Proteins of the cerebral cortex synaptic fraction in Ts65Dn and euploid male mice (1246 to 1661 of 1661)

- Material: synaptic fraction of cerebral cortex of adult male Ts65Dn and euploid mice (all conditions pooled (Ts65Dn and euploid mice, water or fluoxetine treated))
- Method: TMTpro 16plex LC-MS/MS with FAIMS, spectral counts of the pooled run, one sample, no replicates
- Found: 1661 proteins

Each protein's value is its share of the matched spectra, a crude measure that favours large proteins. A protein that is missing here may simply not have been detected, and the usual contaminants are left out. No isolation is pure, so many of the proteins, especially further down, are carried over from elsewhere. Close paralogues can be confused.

Mras: 160 ppm; Btbd8: 160 ppm; Plch2: 160 ppm; Sarm1: 160 ppm; Tmod1: 160 ppm; Rgs6: 160 ppm; Pygm: 160 ppm; Dab2ip: 160 ppm; Madd: 160 ppm; Znf365: 160 ppm; Ubxn6: 160 ppm; Kars1: 160 ppm; Tecr: 160 ppm; Ssbp1: 160 ppm; Nop56: 160 ppm; Gng12: 160 ppm; Acadsb: 160 ppm; Mecr: 160 ppm; Mvp: 160 ppm.
Usp14: 160 ppm; Dnajb1: 160 ppm; Stub1: 160 ppm; Letm1: 160 ppm; Mpst: 160 ppm; Eif4b: 160 ppm; Clybl: 160 ppm; Cadm4: 160 ppm; Ap3m2: 160 ppm; Lgi3: 160 ppm; Plcl2: 160 ppm; Acad9: 160 ppm; Lonp1: 160 ppm; Vps53: 160 ppm; Dctn4: 160 ppm; Pex5l: 160 ppm; Csnk1a1: 160 ppm; Ddx17: 160 ppm; Tppp3: 160 ppm.
Adss2: 120 ppm; Rtn1: 120 ppm; Trim9: 120 ppm; Adgra1: 120 ppm; Efl1: 120 ppm; Pithd1: 120 ppm; Pomgnt2: 120 ppm; Daam1: 120 ppm; Ganab: 120 ppm; Maip1: 120 ppm; Katnb1: 120 ppm; Hapln4: 120 ppm; Adgrl3: 120 ppm; Robo2: 120 ppm; Smarcc2: 120 ppm; Spr: 120 ppm; Mef2d: 120 ppm; Selenbp2: 120 ppm; Syp: 120 ppm.
Calcoco1: 120 ppm; Snap47: 120 ppm; Rangap1: 120 ppm; Man2c1: 120 ppm; Kcnd2: 120 ppm; Eif3i: 120 ppm; Abcb11: 120 ppm; Lgals8: 120 ppm; Eny2: 120 ppm; Nbea: 120 ppm; Ipo7: 120 ppm; Ergic1: 120 ppm; Snu13: 120 ppm; Pcbd2: 120 ppm; Hdhd3: 120 ppm; Rgs19: 120 ppm; Ociad1: 120 ppm; Pgls: 120 ppm; Etfa: 120 ppm.
Cyrib: 120 ppm; Creld1: 120 ppm; Sntb2: 120 ppm; Abcb7: 120 ppm; Ksr1: 120 ppm; Hnrnpd: 120 ppm; Ankrd63: 120 ppm; Cisd3: 120 ppm; Prrt2: 120 ppm; Adap1: 120 ppm; Prkcsh: 120 ppm; Tia1: 120 ppm; Adam10: 120 ppm; Dnajb5: 120 ppm; Gap43: 120 ppm; Sod2: 120 ppm; Anxa6: 120 ppm; Cdh2: 120 ppm; Ctsd: 120 ppm.
Mif: 120 ppm; Rab21: 120 ppm; Fah: 120 ppm; Eci1: 120 ppm; Lzts3: 120 ppm; Septin10: 120 ppm; Specc1: 120 ppm; Timm10: 120 ppm; Sf3b2: 120 ppm; Zc3h15: 120 ppm; Dnajb14: 120 ppm; Serpine2: 120 ppm; Cpe: 120 ppm; Pfn1: 120 ppm; Lsm3: 120 ppm; Lzts1: 120 ppm; Actr1b: 120 ppm; Eif3e: 120 ppm; Erp29: 120 ppm.
Cyfip1: 120 ppm; Tpm1: 120 ppm; Gna13: 120 ppm; Gsk3a: 120 ppm; Rab3a: 120 ppm; Psmd14: 120 ppm; Eloc: 120 ppm; Sncb: 120 ppm; Acsl6: 120 ppm; Ndel1: 120 ppm; Sorcs2: 120 ppm; Tomm34: 120 ppm; Abcb8: 120 ppm; Micu3: 120 ppm; Chmp1b2: 120 ppm; Brinp1: 120 ppm; Mib2: 120 ppm; Syt11: 120 ppm; Apeh: 120 ppm.
Copa: 120 ppm; Rapgef2: 120 ppm; Cherp: 120 ppm; Vps9d1: 120 ppm; Hsdl1: 120 ppm; Wdr48: 120 ppm; Celsr2: 120 ppm; Skp1: 120 ppm; Prickle2: 120 ppm; Srrm2: 120 ppm; Rab1a: 120 ppm; Cdh13: 120 ppm; Sacs: 120 ppm; St13: 120 ppm; Etfdh: 120 ppm; Vwa8: 120 ppm; Dzank1: 120 ppm; Acaca: 120 ppm; Snx1: 120 ppm.
Usp9x: 120 ppm; Abce1: 120 ppm; Dbt: 120 ppm; Srpk2: 120 ppm; Map7d1: 120 ppm; Gnaz: 120 ppm; Tjp2: 120 ppm; Sec24b: 120 ppm; Gps1: 120 ppm; Llgl1: 120 ppm; Clpp: 120 ppm; Rph3a: 120 ppm; Clip1: 120 ppm; Erc1: 120 ppm; Mlec: 120 ppm; Rhog: 120 ppm; Rab3gap2: 120 ppm; Serpina1a: 120 ppm; Pip4k2a: 120 ppm.
Ruvbl1: 120 ppm; Coro2a: 120 ppm; Metap2: 120 ppm; Pnma8b: 120 ppm; Farp1: 120 ppm; Tmem132b: 120 ppm; Dgki: 120 ppm; Ak1: 120 ppm; Hnrnpa1: 120 ppm; Aldh1b1: 120 ppm; Rab5b: 120 ppm; Snrpe: 120 ppm; Cnot1: 120 ppm; Tacc1: 120 ppm; Ppp2r2a: 120 ppm; Hecw2: 120 ppm; Speg: 120 ppm; Snrnp70: 120 ppm; Rasa3: 120 ppm.
Tom1l2: 120 ppm; Adgrb1: 120 ppm; Esyt1: 120 ppm; Foxred1: 120 ppm; Epha4: 120 ppm; Evl: 120 ppm; Gng2: 120 ppm; Aldh3b1: 94 ppm; Skic2: 94 ppm; Lrfn2: 94 ppm; Gng5: 94 ppm; Ppp2r5d: 94 ppm; Tra2a: 94 ppm; Pik3c3: 94 ppm; Ado: 94 ppm; Sez6l: 94 ppm; Galnt2: 94 ppm; Ddx42: 94 ppm; Mtdh: 94 ppm.
Pip4k2b: 94 ppm; Atg2b: 94 ppm; Negr1: 94 ppm; Ralgapb: 94 ppm; Ap3s2: 94 ppm; Ppme1: 94 ppm; Camk1d: 94 ppm; Gemin5: 94 ppm; Lnpep: 94 ppm; Washc5: 94 ppm; Mb21d2: 94 ppm; Txnl1: 94 ppm; Thsd7a: 94 ppm; Arhgap21: 94 ppm; Lbr: 94 ppm; Cntn4: 94 ppm; Slc25a51: 94 ppm; Lrfn1: 94 ppm; Emc10: 94 ppm.
Slc17a7: 94 ppm; Ngef: 94 ppm; Dip2b: 94 ppm; Gfod1: 94 ppm; Rmdn3: 94 ppm; Pgap1: 94 ppm; Ppm1h: 94 ppm; Cdv3: 94 ppm; Tmem65: 94 ppm; Cobl: 94 ppm; Top2b: 94 ppm; Eml6: 94 ppm; Arcn1: 94 ppm; Ppp1r1b: 94 ppm; Pik3c2a: 94 ppm; Prkg2: 94 ppm; Erbb4: 94 ppm; Cbx5: 94 ppm; Plcg1: 94 ppm.
Ssr4: 94 ppm; Ppp1r13b: 94 ppm; Omg: 94 ppm; Nav1: 94 ppm; Stk24: 94 ppm; Epn2: 94 ppm; Hnrnpab: 94 ppm; Lrrc40: 94 ppm; Ppid: 94 ppm; Cyb5b: 94 ppm; Pam16: 94 ppm; Ppp6c: 94 ppm; Nsmf: 94 ppm; Abhd12: 94 ppm; Dpp3: 94 ppm; Pdxdc1: 94 ppm; Psmd6: 94 ppm; Commd1: 94 ppm; Gprc5b: 94 ppm.
Ago2: 94 ppm; Tmem132a: 94 ppm; Arhgap35: 94 ppm; Sh3d19: 94 ppm; Znf622: 94 ppm; Ipo4: 94 ppm; Setd7: 94 ppm; Arl8a: 94 ppm; Gdap1l1: 94 ppm; Mpdz: 94 ppm; Vps18: 94 ppm; Aplp1: 94 ppm; Wars2: 94 ppm; Cops7a: 94 ppm; Pgd: 94 ppm; Eif3f: 94 ppm; Eipr1: 94 ppm; Uvrag: 94 ppm; Ik: 94 ppm.
Tfg: 94 ppm; Hnrnpdl: 94 ppm; Timm8a1: 94 ppm; Tenm2: 94 ppm; Myo1c: 94 ppm; Trim3: 94 ppm; Tollip: 94 ppm; Qki: 94 ppm; Ndrg2: 94 ppm; Txnrd1: 94 ppm; Cdc42ep4: 94 ppm; Fmn2: 94 ppm; Tamalin: 94 ppm; Flii: 94 ppm; Ccdc22: 94 ppm; Nherf2: 94 ppm; Dkc1: 94 ppm; Trappc4: 94 ppm; Dap3: 94 ppm.
Sdf2: 94 ppm; Eps8: 94 ppm; Nup98: 94 ppm; Apoa1: 94 ppm; Strn3: 94 ppm; Mtus2: 94 ppm; Clu: 94 ppm; F8a1: 94 ppm; Rps8: 94 ppm; Ass1: 94 ppm; Iap: 94 ppm; Idh1: 94 ppm; Emd: 94 ppm; Raph1: 94 ppm; Sec16a: 94 ppm; Nolc1: 94 ppm; Hnrnpm: 94 ppm; Pakap: 94 ppm; Nrxn1: 94 ppm.
Mia2: 94 ppm; Ablim1: 94 ppm; Gcdh: 94 ppm; Cracdl: 94 ppm; Crocc: 94 ppm; Fubp3: 94 ppm; Ctnna1: 94 ppm; Dmxl1: 94 ppm; Tubb2b: 94 ppm; Rdx: 94 ppm; Ddx46: 94 ppm; Apc: 94 ppm; Ddx19a: 94 ppm; Gpsm1: 94 ppm; Wdfy3: 94 ppm; Pum1: 94 ppm; Usp8: 94 ppm; Mblac2: 94 ppm; Etf1: 94 ppm.
Fsd1l: 94 ppm; Prepl: 94 ppm; Prpsap2: 94 ppm; Vps39: 94 ppm; Camkk1: 94 ppm; Acot7: 94 ppm; Hnrnpll: 94 ppm; Rpl14: 94 ppm; Trappc6b: 94 ppm; Ttc9b: 94 ppm; Chmp5: 94 ppm; Gtf2i: 94 ppm; Pdk2: 94 ppm; Son: 94 ppm; Kif21b: 94 ppm; Plxnc1: 94 ppm; Khdrbs3: 94 ppm; Sphkap: 94 ppm; Gna11: 94 ppm.
Fam171a1: 94 ppm; G3bp1: 94 ppm; Acsl1: 94 ppm; Mtx2: 94 ppm; Araf: 94 ppm; Slc4a1: 94 ppm; Sod1: 94 ppm; Atp1b2: 94 ppm; Lsp1: 94 ppm; Pik3r1: 94 ppm; Marcks: 94 ppm; Rasgrf1: 94 ppm; Aco1: 94 ppm; Canx: 94 ppm; Psmc4: 94 ppm; Dync1i2: 94 ppm; Sh3bp1: 94 ppm; B3gat3: 94 ppm; Strn4: 94 ppm.
Cops2: 94 ppm; Rps15a: 94 ppm; Snrpd2: 94 ppm; Dynlrb1: 94 ppm; Cyth2: 94 ppm; Pcsk1: 94 ppm; Ptprn2: 94 ppm; Rpl36a: 94 ppm; Vti1b: 94 ppm; Pde9a: 94 ppm; Nck2: 94 ppm; Cacna1b: 94 ppm; Ptk2: 94 ppm; Gad2: 94 ppm; Idh2: 94 ppm; Pak3: 94 ppm; Ablim2: 94 ppm; Cdk17: 94 ppm; Vps4a: 94 ppm.
Prpsap1: 94 ppm; Lrp1b: 94 ppm; Tenm3: 94 ppm; Rap1gap: 94 ppm; Ttn: 94 ppm; Chd6: 94 ppm; Chd3: 94 ppm; Trappc11: 94 ppm; Ildr2: 94 ppm; Mtx3: 94 ppm; Pgbd5: 94 ppm; Dip2c: 94 ppm; Rap1gds1: 94 ppm; Agl: 94 ppm; Srp72: 94 ppm; Fkbp8: 94 ppm; Abhd16a: 94 ppm.